# Cystatin/monellin superfamily protein (MUG13.8), Arabidopsis thaliana

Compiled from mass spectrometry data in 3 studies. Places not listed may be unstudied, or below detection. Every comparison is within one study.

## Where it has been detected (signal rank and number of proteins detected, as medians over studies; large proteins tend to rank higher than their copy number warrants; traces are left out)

• mature pollen: rank 2000 of 3700 (1 study)
• whole plant: rank 4600 of 10000 (1 study)

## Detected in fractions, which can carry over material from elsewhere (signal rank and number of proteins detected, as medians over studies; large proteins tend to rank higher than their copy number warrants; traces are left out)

• cell suspension culture, soluble fraction: rank 1600 of 6000 (1 study)